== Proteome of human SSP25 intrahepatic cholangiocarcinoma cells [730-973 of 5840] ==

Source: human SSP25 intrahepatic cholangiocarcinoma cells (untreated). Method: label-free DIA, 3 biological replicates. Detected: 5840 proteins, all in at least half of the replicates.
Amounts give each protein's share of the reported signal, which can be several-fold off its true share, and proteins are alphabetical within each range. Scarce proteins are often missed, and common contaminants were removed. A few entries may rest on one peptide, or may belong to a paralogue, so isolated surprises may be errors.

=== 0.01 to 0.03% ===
Gene,Accession
ABCE1,P61221
ABCF1,Q8NE71
ACAT2,Q9BWD1
ACO2,Q99798
ACOT13,Q9NPJ3
ACP1,P24666
ACSL3,O95573
AGTRAP,Q6RW13
AKR7A2,O43488
ALDH1B1,P30837
ALDH3B1,P43353
ALDH7A1,P49419
ALDOC,P09972
ALYREF,Q86V81
ANXA11,P50995
AP2A1,O95782
APRT,P07741
ARL3,P36405
ARPC2,O15144
ATP5ME,P56385
ATP6V0D1,P61421
ATP6V1E1,P36543
ATP6V1G1,O75348
ATXN2L,Q8WWM7
B2M,P61769
BAG6,P46379
BOP1,Q14137
BSG,P35613
C1QBP,Q07021
CACYBP,Q9HB71
CALM1/CALM2/CALM3,P0DP23
CAND1,Q86VP6
CANX,P27824
CAPN2,P17655
CARHSP1,Q9Y2V2
CAT,P04040
CAVIN1,Q6NZI2
CBX3,Q13185
CD2AP,Q9Y5K6
CD59,P13987
CDC123,O75794
CDC37,Q16543
CDC42,P60953
CDC45,O75419
CHRAC1,Q9NRG0
COPS3,Q9UNS2
CORO1B,Q9BR76
COX5B,P10606
CTNNB1,P35222
CTNND1,O60716
CTSB,P07858
CYFIP1,Q7L576
CYRIB,Q9NUQ9
DDAH1,O94760
DDX17,Q92841
DDX23,Q9BUQ8
DDX47,Q9H0S4
DIP2B,Q9P265
DLST,P36957
DTYMK,P23919
EDC4,Q6P2E9
EEF1E1,O43324
EIF3CL/EIF3C,B5ME19
EIF3I,Q13347
EIF3J,O75822
EIF3L,Q9Y262
EIF4A2,Q14240
EPB41L2,O43491
EPDR1,Q9UM22
ERLIN2,O94905
EZR,P15311
FAH,P16930
FKBP3,Q00688
FLII,Q13045
FLOT1,O75955
FSCN1,Q16658
FXR1,P51114
GAPVD1,Q14C86
GDI1,P31150
GFM1,Q96RP9
GLG1,Q92896
GLO1,Q04760
GMPS,P49915
GNA11,P29992
GNL3,Q9BVP2
GSTK1,Q9Y2Q3
GTSE1,Q9NYZ3
H2AX,P16104
HARS1,P12081
HAT1,O14929
HDGF,P51858
HEXA,P06865
HGS,O14964
HIGD1A,Q9Y241
HLA-B,P01889
HMGB3,O15347
HNRNPA0,Q13151
HNRNPA3,P51991
HNRNPAB,D6R9P3
HP1BP3,Q5SSJ5
HSPA1L,P34931
HSPA4L,O95757
HTATIP2,Q9BUP3
HYOU1,Q9Y4L1
IPO4,Q8TEX9
IRAK4,Q9NWZ3
ITGB5,P18084
JPT1,Q9UK76
KARS1,Q15046
KRAS,P01116
LDHB,P07195
LRRC47,Q8N1G4
LSM2,Q9Y333
MBNL1,Q9NR56
MCCC2,Q9HCC0
MELTF,P08582
MRPL51,Q4U2R6
MRPS7,Q9Y2R9
MSN,P26038
MTDH,Q86UE4
MTREX,P42285
NAPA,P54920
NAT10,Q9H0A0
NCAPD2,Q15021
NIPSNAP1,Q9BPW8
NOL9,Q5SY16
NOLC1,A0A0A0MRM9
NOP56,O00567
NRP1,O14786
NSDHL,Q15738
NT5E,P21589
NUDT21,O43809
NUDT5,Q9UKK9
NUMA1,Q14980
NUP107,P57740
NUP98,P52948
PAK2,Q13177
PCMT1,P22061
PCNP,Q8WW12
PEBP1,P30086
PFAS,O15067
PFDN2,Q9UHV9
PHPT1,Q9NRX4
PLIN3,O60664
PMM2,O15305
PPM1G,O15355
PPME1,Q9Y570
PPP1R13L,Q8WUF5
PRKAR1A,P10644
PRKCA,P17252
PRPF4,O43172
PRPF8,Q6P2Q9
PSMA1,P25786
PSMC1,P62191
PSMC4,P43686
PSMC5,P62195
PSMD1,Q99460
PSMD12,O00232
PSMD13,Q9UNM6
PSMD2,Q13200
PSMD3,O43242
PSMD4,P55036
PSMD6,Q15008
PSMD9,O00233
PTGES3,Q15185
PTGR1,Q14914
PTMS,P20962
PTTG1IP,P53801
PYGB,P11216
QDPR,P09417
QKI,Q96PU8
RAB11B,Q15907
RAB1B,Q9H0U4
RACGAP1,Q9H0H5
RAP1A,P62834
RBBP4,Q09028
RBMX,P38159
RCC1,P18754
REXO2,Q9Y3B8
RFC4,P35249
RNF213,Q63HN8
RNPEP,Q9H4A4
RPA1,P27694
RPL27,P61353
RPL29,P47914
RPL36A,P83881
RPL37A,P61513
RPL9,P32969
RPLP1,P05386
RPS6KA3,P51812
RRM1,P23921
RRP12,Q5JTH9
RSL1D1,O76021
SARS1,P49591
SCCPDH,Q8NBX0
SCFD1,Q8WVM8
SCRIB,Q14160
SCYL1,Q96KG9
SDHB,P21912
SEC23IP,Q9Y6Y8
SF3A1,Q15459
SH2D5,Q6ZV89
SLC1A5,Q15758
SLC25A13,Q9UJS0
SLC25A3,Q00325
SLC25A4,P12235
SLC27A4,Q6P1M0
SMAD1,Q15797
SMAD3,P84022
SMARCC1,Q92922
SMC2,O95347
SMC3,Q9UQE7
SMC4,Q9NTJ3
SNRPA,P09012
SNX1,Q13596
SNX2,O60749
SPAG9,O60271
SRP14,P37108
SRP9,P49458
STAMBPL1,Q96FJ0
STRAP,Q9Y3F4
THOC3,Q96J01
TJP1,Q07157
TMEM43,Q9BTV4
TNKS1BP1,Q9C0C2
TOMM34,Q15785
TOP1,P11387
TOR1AIP1,Q5JTV8
TPP1,O14773
TPT1,P13693
TRIM16,O95361
TXNRD1,E2QRB9
UAP1L1,Q3KQV9
UBE2D3/UBE2D2,P61077
UGGT1,Q9NYU2
UGP2,A0A087WYS1
UPF1,Q92900
USO1,O60763
USP14,P54578
USP17L3/USP17L5/USP17L15/…,A6NCW0
VPS26A,O75436
WDR77,Q9BQA1
XPNPEP1,Q9NQW7
ZC3HAV1,Q7Z2W4